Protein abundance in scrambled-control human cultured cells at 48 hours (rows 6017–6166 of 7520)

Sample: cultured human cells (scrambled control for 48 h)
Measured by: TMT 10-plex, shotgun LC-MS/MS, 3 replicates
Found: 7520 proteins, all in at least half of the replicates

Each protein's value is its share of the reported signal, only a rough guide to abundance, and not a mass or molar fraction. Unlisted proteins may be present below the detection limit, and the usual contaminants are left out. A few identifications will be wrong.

{"Symbol": "VCPIP1", "Accession": "Q96JH7", "Description": "Deubiquitinating protein VCPIP1", "Abundance (ppm)": 2.2}
{"Symbol": "KIAA1191", "Accession": "Q96A73", "Description": "Putative monooxygenase p33MONOX", "Abundance (ppm)": 2.2}
{"Symbol": "CDK5RAP1", "Accession": "Q96SZ6", "Description": "Mitochondrial tRNA methylthiotransferase CDK5RAP1", "Abundance (ppm)": 2.2}
{"Symbol": "POLR2M", "Accession": "P0CAP2", "Description": "DNA-directed RNA polymerase II subunit GRINL1A", "Abundance (ppm)": 2.2}
{"Symbol": "CSPG4", "Accession": "Q6UVK1", "Description": "Chondroitin sulfate proteoglycan 4", "Abundance (ppm)": 2.2}
{"Symbol": "FKBPL", "Accession": "Q9UIM3", "Description": "FK506-binding protein-like", "Abundance (ppm)": 2.2}
{"Symbol": "NARF", "Accession": "Q9UHQ1", "Description": "Nuclear prelamin A recognition factor", "Abundance (ppm)": 2.2}
{"Symbol": "DPH1", "Accession": "Q9BZG8", "Description": "2-(3-amino-3-carboxypropyl)histidine synthase subunit 1", "Abundance (ppm)": 2.2}
{"Symbol": "NAA30", "Accession": "Q147X3", "Description": "N-alpha-acetyltransferase 30", "Abundance (ppm)": 2.2}
{"Symbol": "FCGRT", "Accession": "P55899", "Description": "IgG receptor FcRn large subunit p51", "Abundance (ppm)": 2.2}
{"Symbol": "ASB6", "Accession": "Q9NWX5", "Description": "Ankyrin repeat and SOCS box protein 6", "Abundance (ppm)": 2.1}
{"Symbol": "INSR", "Accession": "P06213", "Description": "Insulin receptor", "Abundance (ppm)": 2.1}
{"Symbol": "TTL", "Accession": "Q8NG68", "Description": "Tubulin--tyrosine ligase", "Abundance (ppm)": 2.1}
{"Symbol": "TMEM39B", "Accession": "Q9GZU3", "Description": "Transmembrane protein 39B", "Abundance (ppm)": 2.1}
{"Symbol": "FHOD3", "Accession": "Q2V2M9", "Description": "FH1/FH2 domain-containing protein 3", "Abundance (ppm)": 2.1}
{"Symbol": "IFT27", "Accession": "Q9BW83", "Description": "Intraflagellar transport protein 27 homolog", "Abundance (ppm)": 2.1}
{"Symbol": "EPM2AIP1", "Accession": "Q7L775", "Description": "EPM2A-interacting protein 1", "Abundance (ppm)": 2.1}
{"Symbol": "BACE2", "Accession": "Q9Y5Z0", "Description": "Beta-secretase 2", "Abundance (ppm)": 2.1}
{"Symbol": "ALAS1", "Accession": "P13196", "Description": "5-aminolevulinate synthase, non-specific, mitochondrial", "Abundance (ppm)": 2.1}
{"Symbol": "THEMIS2", "Accession": "Q5TEJ8", "Description": "Protein THEMIS2", "Abundance (ppm)": 2.1}
{"Symbol": "ZFAND6", "Accession": "Q6FIF0", "Description": "AN1-type zinc finger protein 6", "Abundance (ppm)": 2.1}
{"Symbol": "ZNF114", "Accession": "Q8NC26", "Description": "Zinc finger protein 114", "Abundance (ppm)": 2.1}
{"Symbol": "NUDT12", "Accession": "Q9BQG2", "Description": "NAD-capped RNA hydrolase NUDT12", "Abundance (ppm)": 2.1}
{"Symbol": "SLC5A3", "Accession": "P53794", "Description": "Sodium/myo-inositol cotransporter", "Abundance (ppm)": 2.1}
{"Symbol": "KDM2B", "Accession": "Q8NHM5", "Description": "Lysine-specific demethylase 2B", "Abundance (ppm)": 2.1}
{"Symbol": "RNF11", "Accession": "Q9Y3C5", "Description": "RING finger protein 11", "Abundance (ppm)": 2.1}
{"Symbol": "C18orf21", "Accession": "Q32NC0", "Description": "UPF0711 protein C18orf21", "Abundance (ppm)": 2.1}
{"Symbol": "GRAMD1A", "Accession": "Q96CP6", "Description": "Protein Aster-A", "Abundance (ppm)": 2.1}
{"Symbol": "SMIM12", "Accession": "Q96EX1", "Description": "Small integral membrane protein 12", "Abundance (ppm)": 2.1}
{"Symbol": "GTPBP6", "Accession": "O43824", "Description": "Putative GTP-binding protein 6", "Abundance (ppm)": 2.1}
{"Symbol": "NCS1", "Accession": "P62166", "Description": "Neuronal calcium sensor 1", "Abundance (ppm)": 2.1}
{"Symbol": "ESPL1", "Accession": "Q14674", "Description": "Separin", "Abundance (ppm)": 2.1}
{"Symbol": "FAM83D", "Accession": "Q9H4H8", "Description": "Protein FAM83D", "Abundance (ppm)": 2.1}
{"Symbol": "MIER1", "Accession": "Q8N108", "Description": "Mesoderm induction early response protein 1", "Abundance (ppm)": 2.1}
{"Symbol": "PHF19", "Accession": "Q5T6S3", "Description": "PHD finger protein 19", "Abundance (ppm)": 2.1}
{"Symbol": "C19orf47", "Accession": "Q8N9M1", "Description": "Uncharacterized protein C19orf47", "Abundance (ppm)": 2.1}
{"Symbol": "EVA1A", "Accession": "Q9H8M9", "Description": "Protein eva-1 homolog A", "Abundance (ppm)": 2.1}
{"Symbol": "SMG6", "Accession": "Q86US8", "Description": "Telomerase-binding protein EST1A", "Abundance (ppm)": 2.1}
{"Symbol": "RPS19BP1", "Accession": "Q86WX3", "Description": "Active regulator of SIRT1", "Abundance (ppm)": 2.1}
{"Symbol": "SLC26A2", "Accession": "P50443", "Description": "Sulfate transporter", "Abundance (ppm)": 2.1}
{"Symbol": "POC5", "Accession": "Q8NA72", "Description": "Centrosomal protein POC5", "Abundance (ppm)": 2.1}
{"Symbol": "TEFM", "Accession": "Q96QE5", "Description": "Transcription elongation factor, mitochondrial", "Abundance (ppm)": 2.1}
{"Symbol": "TTC7A", "Accession": "Q9ULT0", "Description": "Tetratricopeptide repeat protein 7A", "Abundance (ppm)": 2.1}
{"Symbol": "ATF7IP", "Accession": "Q6VMQ6", "Description": "Activating transcription factor 7-interacting protein 1", "Abundance (ppm)": 2.1}
{"Symbol": "TPST2", "Accession": "O60704", "Description": "Protein-tyrosine sulfotransferase 2", "Abundance (ppm)": 2.1}
{"Symbol": "SH2B1", "Accession": "Q9NRF2", "Description": "SH2B adapter protein 1", "Abundance (ppm)": 2.1}
{"Symbol": "EDEM3", "Accession": "Q9BZQ6", "Description": "ER degradation-enhancing alpha-mannosidase-like protein 3", "Abundance (ppm)": 2.1}
{"Symbol": "RLIG1", "Accession": "Q8N999", "Description": "RNA ligase 1", "Abundance (ppm)": 2.1}
{"Symbol": "CDC26", "Accession": "Q8NHZ8", "Description": "Anaphase-promoting complex subunit CDC26", "Abundance (ppm)": 2.1}
{"Symbol": "CLN3", "Accession": "Q13286", "Description": "Battenin", "Abundance (ppm)": 2.1}
{"Symbol": "PCTP", "Accession": "Q9UKL6", "Description": "Phosphatidylcholine transfer protein", "Abundance (ppm)": 2.1}
{"Symbol": "CCDC32", "Accession": "Q9BV29", "Description": "Coiled-coil domain-containing protein 32", "Abundance (ppm)": 2.1}
{"Symbol": "UBAC1", "Accession": "Q9BSL1", "Description": "Ubiquitin-associated domain-containing protein 1", "Abundance (ppm)": 2.1}
{"Symbol": "HAUS1", "Accession": "Q96CS2", "Description": "HAUS augmin-like complex subunit 1", "Abundance (ppm)": 2.1}
{"Symbol": "MIER3", "Accession": "Q7Z3K6", "Description": "Mesoderm induction early response protein 3", "Abundance (ppm)": 2.1}
{"Symbol": "ABCG2", "Accession": "Q9UNQ0", "Description": "Broad substrate specificity ATP-binding cassette transporter ABCG2", "Abundance (ppm)": 2.1}
{"Symbol": "ANKIB1", "Accession": "Q9P2G1", "Description": "Ankyrin repeat and IBR domain-containing protein 1", "Abundance (ppm)": 2.1}
{"Symbol": "NLRP1", "Accession": "Q9C000", "Description": "NACHT, LRR and PYD domains-containing protein 1", "Abundance (ppm)": 2.1}
{"Symbol": "EFEMP1", "Accession": "Q12805", "Description": "EGF-containing fibulin-like extracellular matrix protein 1", "Abundance (ppm)": 2.1}
{"Symbol": "CAMK1D", "Accession": "Q8IU85", "Description": "Calcium/calmodulin-dependent protein kinase type 1D", "Abundance (ppm)": 2.1}
{"Symbol": "ERMP1", "Accession": "Q7Z2K6", "Description": "Endoplasmic reticulum metallopeptidase 1", "Abundance (ppm)": 2.1}
{"Symbol": "HYCC1", "Accession": "Q9BYI3", "Description": "Hyccin", "Abundance (ppm)": 2.1}
{"Symbol": "JARID2", "Accession": "Q92833", "Description": "Protein Jumonji", "Abundance (ppm)": 2.1}
{"Symbol": "NEK5", "Accession": "Q6P3R8", "Description": "Serine/threonine-protein kinase Nek5", "Abundance (ppm)": 2.1}
{"Symbol": "PRKRIP1", "Accession": "Q9H875", "Description": "PRKR-interacting protein 1", "Abundance (ppm)": 2.1}
{"Symbol": "UPRT", "Accession": "Q96BW1", "Description": "Uracil phosphoribosyltransferase homolog", "Abundance (ppm)": 2.1}
{"Symbol": "KIAA0586", "Accession": "Q9BVV6", "Description": "Protein TALPID3", "Abundance (ppm)": 2.1}
{"Symbol": "DYNC2I1", "Accession": "Q8WVS4", "Description": "Cytoplasmic dynein 2 intermediate chain 1", "Abundance (ppm)": 2.1}
{"Symbol": "CYTH3", "Accession": "O43739", "Description": "Cytohesin-3", "Abundance (ppm)": 2.1}
{"Symbol": "LRP5", "Accession": "O75197", "Description": "Low-density lipoprotein receptor-related protein 5", "Abundance (ppm)": 2.1}
{"Symbol": "PASK", "Accession": "Q96RG2", "Description": "PAS domain-containing serine/threonine-protein kinase", "Abundance (ppm)": 2.1}
{"Symbol": "MTHFD2", "Accession": "P13995", "Description": "Bifunctional methylenetetrahydrofolate dehydrogenase/cyclohydrolase, mitochondrial", "Abundance (ppm)": 2.1}
{"Symbol": "VSTM2L", "Accession": "Q96N03", "Description": "V-set and transmembrane domain-containing protein 2-like protein", "Abundance (ppm)": 2.1}
{"Symbol": "LSM3", "Accession": "P62310", "Description": "U6 snRNA-associated Sm-like protein LSm3", "Abundance (ppm)": 2.1}
{"Symbol": "PLEKHJ1", "Accession": "Q9NW61", "Description": "Pleckstrin homology domain-containing family J member 1", "Abundance (ppm)": 2.1}
{"Symbol": "CFAP298", "Accession": "P57076", "Description": "Cilia- and flagella-associated protein 298", "Abundance (ppm)": 2.1}
{"Symbol": "FAM171A1", "Accession": "Q5VUB5", "Description": "Protein FAM171A1", "Abundance (ppm)": 2.1}
{"Symbol": "VPS8", "Accession": "Q8N3P4", "Description": "Vacuolar protein sorting-associated protein 8 homolog", "Abundance (ppm)": 2.1}
{"Symbol": "ALG9", "Accession": "Q9H6U8", "Description": "Alpha-1,2-mannosyltransferase ALG9", "Abundance (ppm)": 2.1}
{"Symbol": "IMPACT", "Accession": "Q9P2X3", "Description": "Protein IMPACT", "Abundance (ppm)": 2.1}
{"Symbol": "BOLA3", "Accession": "Q53S33", "Description": "BolA-like protein 3", "Abundance (ppm)": 2.1}
{"Symbol": "PRAF2", "Accession": "O60831", "Description": "PRA1 family protein 2", "Abundance (ppm)": 2}
{"Symbol": "INTS14", "Accession": "Q96SY0", "Description": "Integrator complex subunit 14", "Abundance (ppm)": 2}
{"Symbol": "MTFP1", "Accession": "Q9UDX5", "Description": "Mitochondrial fission process protein 1", "Abundance (ppm)": 2}
{"Symbol": "HAX1", "Accession": "O00165", "Description": "HCLS1-associated protein X-1", "Abundance (ppm)": 2}
{"Symbol": "PTDSS2", "Accession": "Q9BVG9", "Description": "Phosphatidylserine synthase 2", "Abundance (ppm)": 2}
{"Symbol": "CIZ1", "Accession": "Q9ULV3", "Description": "Cip1-interacting zinc finger protein", "Abundance (ppm)": 2}
{"Symbol": "BBS2", "Accession": "Q9BXC9", "Description": "BBSome complex member BBS2", "Abundance (ppm)": 2}
{"Symbol": "EPDR1", "Accession": "Q9UM22", "Description": "Mammalian ependymin-related protein 1", "Abundance (ppm)": 2}
{"Symbol": "RELL1", "Accession": "Q8IUW5", "Description": "RELT-like protein 1", "Abundance (ppm)": 2}
{"Symbol": "ABCB10", "Accession": "Q9NRK6", "Description": "ATP-binding cassette sub-family B member 10, mitochondrial", "Abundance (ppm)": 2}
{"Symbol": "RASSF7", "Accession": "Q02833", "Description": "Ras association domain-containing protein 7", "Abundance (ppm)": 2}
{"Symbol": "TDRD7", "Accession": "Q8NHU6", "Description": "Tudor domain-containing protein 7", "Abundance (ppm)": 2}
{"Symbol": "ZNF8", "Accession": "P17098", "Description": "Zinc finger protein 8", "Abundance (ppm)": 2}
{"Symbol": "SHPK", "Accession": "Q9UHJ6", "Description": "Sedoheptulokinase", "Abundance (ppm)": 2}
{"Symbol": "DCUN1D4", "Accession": "Q92564", "Description": "DCN1-like protein 4", "Abundance (ppm)": 2}
{"Symbol": "WDR59", "Accession": "Q6PJI9", "Description": "GATOR2 complex protein WDR59", "Abundance (ppm)": 2}
{"Symbol": "STAT2", "Accession": "P52630", "Description": "Signal transducer and activator of transcription 2", "Abundance (ppm)": 2}
{"Symbol": "TMEM120A", "Accession": "Q9BXJ8", "Description": "Transmembrane protein 120A", "Abundance (ppm)": 2}
{"Symbol": "TMEM161A", "Accession": "Q9NX61", "Description": "Transmembrane protein 161A", "Abundance (ppm)": 2}
{"Symbol": "ARL14EP", "Accession": "Q8N8R7", "Description": "ARL14 effector protein", "Abundance (ppm)": 2}
{"Symbol": "TRUB1", "Accession": "Q8WWH5", "Description": "Pseudouridylate synthase TRUB1", "Abundance (ppm)": 2}
{"Symbol": "GRK6", "Accession": "P43250", "Description": "G protein-coupled receptor kinase 6", "Abundance (ppm)": 2}
{"Symbol": "FAM98C", "Accession": "Q17RN3", "Description": "Protein FAM98C", "Abundance (ppm)": 2}
{"Symbol": "GLUL", "Accession": "P15104", "Description": "Glutamine synthetase", "Abundance (ppm)": 2}
{"Symbol": "IL27RA", "Accession": "Q6UWB1", "Description": "Interleukin-27 receptor subunit alpha", "Abundance (ppm)": 2}
{"Symbol": "PNMA1", "Accession": "Q8ND90", "Description": "Paraneoplastic antigen Ma1", "Abundance (ppm)": 2}
{"Symbol": "HAUS7", "Accession": "Q99871", "Description": "HAUS augmin-like complex subunit 7", "Abundance (ppm)": 2}
{"Symbol": "ALKBH8", "Accession": "Q96BT7", "Description": "tRNA (carboxymethyluridine(34)-5-O)-methyltransferase ALKBH8", "Abundance (ppm)": 2}
{"Symbol": "ORC1", "Accession": "Q13415", "Description": "Origin recognition complex subunit 1", "Abundance (ppm)": 2}
{"Symbol": "TLCD3A", "Accession": "Q8TBR7", "Description": "TLC domain-containing protein 3A", "Abundance (ppm)": 2}
{"Symbol": "PHACTR2", "Accession": "O75167", "Description": "Phosphatase and actin regulator 2", "Abundance (ppm)": 2}
{"Symbol": "ALS2CL", "Accession": "Q60I27", "Description": "ALS2 C-terminal-like protein", "Abundance (ppm)": 2}
{"Symbol": "NHEJ1", "Accession": "Q9H9Q4", "Description": "Non-homologous end-joining factor 1", "Abundance (ppm)": 2}
{"Symbol": "PEX6", "Accession": "Q13608", "Description": "Peroxisomal ATPase PEX6", "Abundance (ppm)": 2}
{"Symbol": "RB1CC1", "Accession": "Q8TDY2", "Description": "RB1-inducible coiled-coil protein 1", "Abundance (ppm)": 2}
{"Symbol": "HDAC4", "Accession": "P56524", "Description": "Histone deacetylase 4", "Abundance (ppm)": 2}
{"Symbol": "MED13L", "Accession": "Q71F56", "Description": "Mediator of RNA polymerase II transcription subunit 13-like", "Abundance (ppm)": 2}
{"Symbol": "AREG", "Accession": "P15514", "Description": "Amphiregulin", "Abundance (ppm)": 2}
{"Symbol": "ABTB1", "Accession": "Q969K4", "Description": "Ankyrin repeat and BTB/POZ domain-containing protein 1", "Abundance (ppm)": 2}
{"Symbol": "RICTOR", "Accession": "Q6R327", "Description": "Rapamycin-insensitive companion of mTOR", "Abundance (ppm)": 2}
{"Symbol": "FBXO33", "Accession": "Q7Z6M2", "Description": "F-box only protein 33", "Abundance (ppm)": 2}
{"Symbol": "ABCB6", "Accession": "Q9NP58", "Description": "ATP-binding cassette sub-family B member 6", "Abundance (ppm)": 2}
{"Symbol": "NDEL1", "Accession": "Q9GZM8", "Description": "Nuclear distribution protein nudE-like 1", "Abundance (ppm)": 2}
{"Symbol": "APOBEC3D", "Accession": "Q96AK3", "Description": "DNA dC->dU-editing enzyme APOBEC-3D", "Abundance (ppm)": 2}
{"Symbol": "PARP9", "Accession": "Q8IXQ6", "Description": "Protein mono-ADP-ribosyltransferase PARP9", "Abundance (ppm)": 2}
{"Symbol": "TXNIP", "Accession": "Q9H3M7", "Description": "Thioredoxin-interacting protein", "Abundance (ppm)": 2}
{"Symbol": "SMG7", "Accession": "Q92540", "Description": "Nonsense-mediated mRNA decay factor SMG7", "Abundance (ppm)": 2}
{"Symbol": "ANKRD12", "Accession": "Q6UB98", "Description": "Ankyrin repeat domain-containing protein 12", "Abundance (ppm)": 1.9}
{"Symbol": "ABHD11", "Accession": "Q8NFV4", "Description": "sn-1-specific diacylglycerol lipase ABHD11", "Abundance (ppm)": 1.9}
{"Symbol": "FLCN", "Accession": "Q8NFG4", "Description": "Folliculin", "Abundance (ppm)": 1.9}
{"Symbol": "SRCAP", "Accession": "Q6ZRS2", "Description": "Helicase SRCAP", "Abundance (ppm)": 1.9}
{"Symbol": "MTARC2", "Accession": "Q969Z3", "Description": "Mitochondrial amidoxime reducing component 2", "Abundance (ppm)": 1.9}
{"Symbol": "MANEA", "Accession": "Q5SRI9", "Description": "Glycoprotein endo-alpha-1,2-mannosidase", "Abundance (ppm)": 1.9}
{"Symbol": "TMEM161B", "Accession": "Q8NDZ6", "Description": "Transmembrane protein 161B", "Abundance (ppm)": 1.9}
{"Symbol": "ATP6AP2", "Accession": "O75787", "Description": "Renin receptor", "Abundance (ppm)": 1.9}
{"Symbol": "RHPN2", "Accession": "Q8IUC4", "Description": "Rhophilin-2", "Abundance (ppm)": 1.9}
{"Symbol": "AZI2", "Accession": "Q9H6S1", "Description": "5-azacytidine-induced protein 2", "Abundance (ppm)": 1.9}
{"Symbol": "WDR73", "Accession": "Q6P4I2", "Description": "Integrator complex assembly factor WDR73", "Abundance (ppm)": 1.9}
{"Symbol": "ETNK1", "Accession": "Q9HBU6", "Description": "Ethanolamine kinase 1", "Abundance (ppm)": 1.9}
{"Symbol": "CDCA2", "Accession": "Q69YH5", "Description": "Cell division cycle-associated protein 2", "Abundance (ppm)": 1.9}
{"Symbol": "CARD10", "Accession": "Q9BWT7", "Description": "Caspase recruitment domain-containing protein 10", "Abundance (ppm)": 1.9}
{"Symbol": "PHETA2", "Accession": "Q6ICB4", "Description": "Sesquipedalian-2", "Abundance (ppm)": 1.9}
{"Symbol": "MZT1", "Accession": "Q08AG7", "Description": "Mitotic-spindle organizing protein 1", "Abundance (ppm)": 1.9}
{"Symbol": "CLCN6", "Accession": "P51797", "Description": "H(+)/Cl(-) exchange transporter 6", "Abundance (ppm)": 1.9}
{"Symbol": "INTS11", "Accession": "Q5TA45", "Description": "Integrator complex subunit 11", "Abundance (ppm)": 1.9}
{"Symbol": "AHDC1", "Accession": "Q5TGY3", "Description": "Transcription factor Gibbin", "Abundance (ppm)": 1.9}
{"Symbol": "SORCS3", "Accession": "Q9UPU3", "Description": "VPS10 domain-containing receptor SorCS3", "Abundance (ppm)": 1.9}
{"Symbol": "ARHGAP39", "Accession": "Q9C0H5", "Description": "Rho GTPase-activating protein 39", "Abundance (ppm)": 1.9}
{"Symbol": "EXT1", "Accession": "Q16394", "Description": "Exostosin-1", "Abundance (ppm)": 1.9}